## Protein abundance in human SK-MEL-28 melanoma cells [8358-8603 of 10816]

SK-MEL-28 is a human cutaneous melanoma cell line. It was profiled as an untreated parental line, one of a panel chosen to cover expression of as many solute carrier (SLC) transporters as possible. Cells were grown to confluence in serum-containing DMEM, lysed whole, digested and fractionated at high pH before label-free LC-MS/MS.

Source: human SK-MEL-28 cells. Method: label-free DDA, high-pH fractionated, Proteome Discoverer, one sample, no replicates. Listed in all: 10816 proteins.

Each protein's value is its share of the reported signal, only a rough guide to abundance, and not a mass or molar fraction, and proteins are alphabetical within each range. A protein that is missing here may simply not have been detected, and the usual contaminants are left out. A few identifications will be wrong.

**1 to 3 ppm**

| Symbol | Protein name |
| --- | --- |
| ABCA2 | ATP-binding cassette sub-family A member 2 |
| ACSL6 | Long-chain-fatty-acid--CoA ligase 6 |
| ADCY6 | Adenylate cyclase type 6 |
| AFAP1L2 | Actin filament-associated protein 1-like 2 |
| ALG12 | Dol-P-Man:Man(7)GlcNAc(2)-PP-Dol alpha-1,6-mannosyltransferase |
| ANKS3 | Ankyrin repeat and SAM domain-containing protein 3 |
| AOC1 | Diamine oxidase [copper-containing] |
| APBB2 | Amyloid beta precursor protein binding family B member 2 |
| ARL5B | ADP-ribosylation factor-like protein 5B |
| ATG10 | Ubiquitin-like-conjugating enzyme ATG10 |
| AXL | Tyrosine-protein kinase receptor UFO |
| BCORL1 | BCL-6 corepressor-like protein 1 |
| BGN | Biglycan |
| BRF2 | Transcription factor IIIB 50 kDa subunit |
| BTBD2 | BTB/POZ domain-containing protein 2 |
| BTBD8 | BTB/POZ domain-containing protein 8 |
| BTN3A1 | Butyrophilin subfamily 3 member A1 |
| C11orf24 | Uncharacterized protein C11orf24 |
| C15orf61 | Uncharacterized protein C15orf61 |
| C19orf44 | Uncharacterized protein C19orf44 |
| C1orf226 | Uncharacterized protein C1orf226 |
| C5orf34 | Uncharacterized protein C5orf34 |
| C6orf47 | Uncharacterized protein C6orf47 |
| C8orf76 | Uncharacterized protein C8orf76 |
| C9orf72 | Guanine nucleotide exchange factor C9orf72 |
| CAB39L | Calcium-binding protein 39-like |
| CARD10 | Caspase recruitment domain-containing protein 10 |
| CCDC34 | Coiled-coil domain-containing protein 34 |
| CCNQ | Cyclin-Q |
| CCNY | Cyclin-Y |
| CDC26 | Anaphase-promoting complex subunit CDC26 |
| CDC42SE2 | CDC42 small effector protein 2 |
| CDH17 | Cadherin-17 |
| CDPF1 | Cysteine-rich DPF motif domain-containing protein 1 |
| CDR2L | Cerebellar degeneration-related protein 2-like |
| CFH | Complement factor H |
| CHD5 | Chromodomain-helicase-DNA-binding protein 5 |
| CILK1 | Serine/threonine-protein kinase ICK |
| CILP2 | Cartilage intermediate layer protein 2 |
| CNN1 | Calponin-1 |
| CNTROB | Centrobin |
| CORO2A | Coronin-2A |
| CPA4 | Carboxypeptidase A4 |
| CPAP | Centrosomal P4.1-associated protein |
| CRY1 | Cryptochrome-1 |
| CRY2 | Cryptochrome-2 |
| CSGALNACT2 | Chondroitin sulfate N-acetylgalactosaminyltransferase 2 |
| CX3CL1 | Fractalkine |
| CYB5D2 | Neuferricin |
| DENND5B | DENN domain-containing protein 5B |
| DGCR6L | Protein DGCR6L |
| DGKH | Diacylglycerol kinase eta |
| DHDDS | Dehydrodolichyl diphosphate synthase complex subunit DHDDS |
| DHRS2 | Dehydrogenase/reductase SDR family member 2, mitochondrial |
| DNASE1L1 | Deoxyribonuclease-1-like 1 |
| DOCK8 | Dedicator of cytokinesis protein 8 |
| DPY19L4 | Probable C-mannosyltransferase DPY19L4 |
| DSE | Dermatan-sulfate epimerase |
| DYNC1I1 | Cytoplasmic dynein 1 intermediate chain 1 |
| E2F3 | Transcription factor E2F3 |
| EDNRB | Endothelin receptor type B |
| EFNB1 | Ephrin-B1 |
| EID1 | EP300-interacting inhibitor of differentiation 1 |
| ENTPD2 | Ectonucleoside triphosphate diphosphohydrolase 2 |
| EPHA3 | Ephrin type-A receptor 3 |
| ERCC8 | DNA excision repair protein ERCC-8 |
| EVI5L | EVI5-like protein |
| EVL | Ena/VASP-like protein |
| EXT1 | Exostosin-1 |
| FAM118A | Protein FAM118A |
| FAM135A | Protein FAM135A |
| FAM161A | Protein FAM161A |
| FAM185A | Protein FAM185A |
| FAM193B | Protein FAM193B |
| FAM43A | Protein FAM43A |
| FANCE | Fanconi anemia group E protein |
| FBXL20 | F-box/LRR-repeat protein 20 |
| FDX2 | Ferredoxin-2, mitochondrial |
| FOXM1 | Forkhead box protein M1 |
| FRMD3 | FERM domain-containing protein 3 |
| GLT8D2 | Glycosyltransferase 8 domain-containing protein 2 |
| GPAT2 | Glycerol-3-phosphate acyltransferase 2, mitochondrial |
| GPX7 | Glutathione peroxidase 7 |
| GSDMA | Gasdermin-A |
| GTF2IRD1 | General transcription factor II-I repeat domain-containing protein 1 |
| GTF3A | Transcription factor IIIA |
| HECA | Headcase protein homolog |
| HOXD4 | Homeobox protein Hox-D4 |
| HSP90AA4P | Putative heat shock protein HSP 90-alpha A4 |
| IFFO1 | Non-homologous end joining factor IFFO1 |
| IFT88 | Intraflagellar transport protein 88 homolog |
| IGSF11 | Immunoglobulin superfamily member 11 |
| IL10RB | Interleukin-10 receptor subunit beta |
| ING1 | Inhibitor of growth protein 1 |
| IRF6 | Interferon regulatory factor 6 |
| ITGB1BP1 | Integrin beta-1-binding protein 1 |
| JCAD | Junctional cadherin 5-associated protein |
| KATNIP | Katanin-interacting protein |
| KBTBD6 | Kelch repeat and BTB domain-containing protein 6 |
| KCNMA1 | Calcium-activated potassium channel subunit alpha-1 |
| KHK | Ketohexokinase |
| KIAA1549 | UPF0606 protein KIAA1549 |
| KIAA1549L | UPF0606 protein KIAA1549L |
| KIF24 | Kinesin-like protein KIF24 |
| KLF4 | Krueppel-like factor 4 |
| KLHL26 | Kelch-like protein 26 |
| KXD1 | KxDL motif-containing protein 1 |
| LAMC3 | Laminin subunit gamma-3 |
| LCN2 | Neutrophil gelatinase-associated lipocalin |
| LIF | Leukemia inhibitory factor |
| LRP5 | Low-density lipoprotein receptor-related protein 5 |
| LSM11 | U7 snRNA-associated Sm-like protein LSm11 |
| LTO1 | Protein LTO1 homolog |
| MAP3K21 | Mitogen-activated protein kinase kinase kinase 21 |
| MAPT | Microtubule-associated protein tau |
| MARVELD1 | MARVEL domain-containing protein 1 |
| MED11 | Mediator of RNA polymerase II transcription subunit 11 |
| MEIOC | Meiosis-specific coiled-coil domain-containing protein MEIOC |
| MEIS1 | Homeobox protein Meis1 |
| MFSD8 | Major facilitator superfamily domain-containing protein 8 |
| MGST3 | Glutathione S-transferase 3, mitochondrial |
| MINDY2 | Ubiquitin carboxyl-terminal hydrolase MINDY-2 |
| MKS1 | Tectonic-like complex member MKS1 |
| MPHOSPH9 | M-phase phosphoprotein 9 |
| MRAS | Ras-related protein M-Ras |
| MSANTD4 | Myb/SANT-like DNA-binding domain-containing protein 4 |
| MYRF | Myelin regulatory factor |
| NFATC4 | Nuclear factor of activated T-cells, cytoplasmic 4 |
| NFE2L1 | Endoplasmic reticulum membrane sensor NFE2L1 |
| NFIA | Nuclear factor 1 A-type |
| NFKBIL1 | NF-kappa-B inhibitor-like protein 1 |
| NIPA1 | Magnesium transporter NIPA1 |
| NUS1 | Dehydrodolichyl diphosphate synthase complex subunit NUS1 |
| OXLD1 | Oxidoreductase-like domain-containing protein 1 |
| PCDHB8 | Protocadherin beta-8 |
| PCGF3 | Polycomb group RING finger protein 3 |
| PCNX3 | Pecanex-like protein 3 |
| PCOLCE | Procollagen C-endopeptidase enhancer 1 |
| PDP2 | [Pyruvate dehydrogenase [acetyl-transferring]]-phosphatase 2, mitochondrial |
| PDSS1 | All trans-polyprenyl-diphosphate synthase PDSS1 |
| PER1 | Period circadian protein homolog 1 |
| PEX7 | Peroxisomal targeting signal 2 receptor |
| PHTF2 | Protein PHTF2 |
| PIF1 | ATP-dependent DNA helicase PIF1 |
| PJA1 | E3 ubiquitin-protein ligase Praja-1 |
| PKN3 | Serine/threonine-protein kinase N3 |
| PLEKHG2 | Pleckstrin homology domain-containing family G member 2 |
| PLEKHH1 | Pleckstrin homology domain-containing family H member 1 |
| PLEKHJ1 | Pleckstrin homology domain-containing family J member 1 |
| PLEKHO1 | Pleckstrin homology domain-containing family O member 1 |
| POTEI | POTE ankyrin domain family member I |
| PPARD | Peroxisome proliferator-activated receptor delta |
| PPP1R35 | Protein phosphatase 1 regulatory subunit 35 |
| PRDM15 | PR domain zinc finger protein 15 |
| PRELID3B | PRELI domain containing protein 3B |
| PRSS23 | Serine protease 23 |
| PXDC1 | PX domain-containing protein 1 |
| PXYLP1 | 2-phosphoxylose phosphatase 1 |
| RASAL1 | RasGAP-activating-like protein 1 |
| RCBTB1 | RCC1 and BTB domain-containing protein 1 |
| RCOR2 | REST corepressor 2 |
| RESF1 | Retroelement silencing factor 1 |
| REST | RE1-silencing transcription factor |
| RFX7 | DNA-binding protein RFX7 |
| RGN | Regucalcin |
| RHOD | Rho-related GTP-binding protein RhoD |
| RIN3 | Ras and Rab interactor 3 |
| RNF121 | E3 ubiquitin ligase RNF121 |
| RUBCN | Run domain Beclin-1-interacting and cysteine-rich domain-containing protein |
| S1PR2 | Sphingosine 1-phosphate receptor 2 |
| SCAND1 | SCAN domain-containing protein 1 |
| SCLT1 | Sodium channel and clathrin linker 1 |
| SCNM1 | Sodium channel modifier 1 |
| SEMA3F | Semaphorin-3F |
| SERAC1 | Protein SERAC1 |
| SH2D3A | SH2 domain-containing protein 3A |
| SH2D5 | SH2 domain-containing protein 5 |
| SIAH2 | E3 ubiquitin-protein ligase SIAH2 |
| SLC18B1 | MFS-type transporter SLC18B1 |
| SLC1A3 | Excitatory amino acid transporter 1 |
| SLC25A17 | Peroxisomal membrane protein PMP34 |
| SLC25A36 | Solute carrier family 25 member 36 |
| SLC38A9 | Neutral amino acid transporter 9 |
| SLC39A1 | Zinc transporter ZIP1 |
| SLC43A1 | Large neutral amino acids transporter small subunit 3 |
| SLC4A11 | Solute carrier family 4 member 11 |
| SLC4A4 | Electrogenic sodium bicarbonate cotransporter 1 |
| SMAD1 | Mothers against decapentaplegic homolog 1 |
| SP4 | Transcription factor Sp4 |
| SP6 | Transcription factor Sp6 |
| SPRYD3 | SPRY domain-containing protein 3 |
| SPTB | Spectrin beta chain, erythrocytic |
| SPTLC3 | Serine palmitoyltransferase 3 |
| ST6GALNAC2 | Alpha-N-acetylgalactosaminide alpha-2,6-sialyltransferase 2 |
| STAP2 | Signal-transducing adaptor protein 2 |
| STEAP3 | Metalloreductase STEAP3 |
| STN1 | CST complex subunit STN1 |
| SUV39H2 | Histone-lysine N-methyltransferase SUV39H2 |
| SYN2 | Synapsin-2 |
| TADA2A | Transcriptional adapter 2-alpha |
| TAF11 | Transcription initiation factor TFIID subunit 11 |
| TBX3 | T-box transcription factor TBX3 |
| TCTN3 | Tectonic-3 |
| TESC | Calcineurin B homologous protein 3 |
| TLCD4 | TLC domain-containing protein 4 |
| TMEM208 | Transmembrane protein 208 |
| TMEM38B | Trimeric intracellular cation channel type B |
| TMEM50B | Transmembrane protein 50B |
| TMT1A | Thiol S-methyltransferase TMT1A |
| TOMM6 | Mitochondrial import receptor subunit TOM6 homolog |
| TOP1MT | DNA topoisomerase I, mitochondrial |
| TRIM8 | E3 ubiquitin-protein ligase TRIM8 |
| TROAP | Tastin |
| TSNARE1 | t-SNARE domain-containing protein 1 |
| UNC5B | Netrin receptor UNC5B |
| USP20 | Ubiquitin carboxyl-terminal hydrolase 20 |
| WDR53 | WD repeat-containing protein 53 |
| WWP1 | NEDD4-like E3 ubiquitin-protein ligase WWP1 |
| XPA | DNA repair protein complementing XP-A cells |
| ZBED5 | Zinc finger BED domain-containing protein 5 |
| ZBTB18 | Zinc finger and BTB domain-containing protein 18 |
| ZBTB33 | Transcriptional regulator Kaiso |
| ZBTB41 | Zinc finger and BTB domain-containing protein 41 |
| ZBTB5 | Zinc finger and BTB domain-containing protein 5 |
| ZCCHC10 | Zinc finger CCHC domain-containing protein 10 |
| ZFP1 | Zinc finger protein 1 homolog |
| ZNF131 | Zinc finger protein 131 |
| ZNF277 | Zinc finger protein 277 |
| ZNF320 | Zinc finger protein 320 |
| ZNF445 | Zinc finger protein 445 |
| ZNF48 | Zinc finger protein 48 |
| ZNF485 | Zinc finger protein 485 |
| ZNF518A | Zinc finger protein 518A |
| ZNF552 | Zinc finger protein 552 |
| ZNF557 | Zinc finger protein 557 |
| ZNF639 | Zinc finger protein 639 |
| ZNF66 | Zinc finger protein 66 |
| ZNF667 | Zinc finger protein 667 |
| ZNF70 | Zinc finger protein 70 |
| ZNF724 | Zinc finger protein 724 |
| ZNF823 | Zinc finger protein 823 |
| ZNF845 | Zinc finger protein 845 |
| ZSCAN18 | Zinc finger and SCAN domain-containing protein 18 |
| ZSCAN20 | Zinc finger and SCAN domain-containing protein 20 |
| ZSCAN26 | Zinc finger and SCAN domain-containing protein 26 |
| ZYG11A | Protein zyg-11 homolog A |